**TurboID proximity labelling of Rts3 versus a nucleus-targeted TurboID-Envy control in rapamycin-treated Saccharomyces cerevisiae**

Proximity labelling with the biotin ligase TurboID marks proteins near a bait in living cells. Rapamycin-treated yeast expressing TurboID-Rts3 from the RTS3 promoter are compared with cells expressing TurboID-Envy carrying a nuclear localization signal, a control that accounts for general nuclear labelling. Rts3 inhibits the Sit4 (PP6) phosphatase and accumulates in the nucleus when TORC1 is inhibited.

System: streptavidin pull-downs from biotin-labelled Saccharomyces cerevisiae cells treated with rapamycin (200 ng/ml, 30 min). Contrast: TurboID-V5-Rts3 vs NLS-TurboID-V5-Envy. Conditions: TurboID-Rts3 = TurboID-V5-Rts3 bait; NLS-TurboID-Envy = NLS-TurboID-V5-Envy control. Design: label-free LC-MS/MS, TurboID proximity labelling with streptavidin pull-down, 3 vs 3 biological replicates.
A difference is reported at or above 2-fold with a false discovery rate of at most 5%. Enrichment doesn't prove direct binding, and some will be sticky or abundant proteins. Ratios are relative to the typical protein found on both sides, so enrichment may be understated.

Of 2852 proteins compared, 27 were enriched.

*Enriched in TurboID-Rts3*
RTS3 (Protein phosphatase type 2A regulatory subunit RTS3)  3.5-fold, 3/3 agree, q=0.0008
HAA1 (Transcriptional activator HAA1)  3.5-fold, 3/3 agree, q=8e-06
GTS1 (Protein GTS1)  3.1-fold, 3/3 agree, q=2e-06
HRB1 (Serine/arginine (SR)-type shuttling mRNA binding protein HRB1)  2.9-fold, 3/3 agree, q=9e-05
HUA1 (Proline-rich protein HUA1)  2.9-fold, 3/3 agree, q=1e-06
SAS10 (Something about silencing protein 10)  2.7-fold, 3/3 agree, q=2e-06
LGE1 (Transcriptional regulatory protein LGE1)  2.7-fold, 3/3 agree, q=1e-06
RRP14 (Ribosomal RNA-processing protein 14)  2.6-fold, 3/3 agree, q=1e-05
YHR097C (Uncharacterized protein YHR097C)  2.6-fold, 3/3 agree, q=1e-06
MSN4 (Zinc finger protein MSN4)  2.6-fold, 3/3 agree, q=3e-05
TES1 (Peroxisomal acyl-coenzyme A thioester hydrolase 1)  2.5-fold, 3/3 agree, q=3e-06
VRP1 (Verprolin)  2.5-fold, 3/3 agree, q=0.0001
BUR2 (Protein BUR2)  2.5-fold, 3/3 agree, q=3e-05
MSB1 (Morphogenesis-related protein MSB1)  2.4-fold, 3/3 agree, q=1e-06
YRA2 (RNA annealing protein YRA2)  2.4-fold, 3/3 agree, q=2e-06
USB1 (U6 snRNA phosphodiesterase 1)  2.3-fold, 3/3 agree, q=9e-05
MBF1 (Multiprotein-bridging factor 1)  2.3-fold, 3/3 agree, q=9e-06
AIR2 (Protein AIR2)  2.3-fold, 3/3 agree, q=4e-05
BNI5 (Bud neck protein 5)  2.3-fold, 3/3 agree, q=0.0002
SEG1 (Eisosome protein SEG1)  2.2-fold, 3/3 agree, q=0.0001
HRP1 (Nuclear polyadenylated RNA-binding protein 4)  2.2-fold, 3/3 agree, q=2e-05
CRZ1 (Transcriptional regulator CRZ1)  2.1-fold, 3/3 agree, q=0.002
STP3 (Zinc finger protein STP3)  2.1-fold, 3/3 agree, q=1e-05
SQS1 (Protein SQS1)  2.1-fold, 3/3 agree, q=0.0001
THO1 (Protein THO1)  2.1-fold, 3/3 agree, q=7e-05
FYV7 (rRNA-processing protein FYV7)  2-fold, 3/3 agree, q=0.004
SCD6 (Protein SCD6)  2-fold, 3/3 agree, q=6e-05

Even against a nuclear control, transcription regulators such as HAA1, MSN4, CRZ1 and STP3, together with RNA-binding proteins like HRB1, HRP1 and YRA2, remain enriched near Rts3, along with the Bur1 kinase partner BUR2. Rts3 itself tops the list, as expected for the bait labelling itself.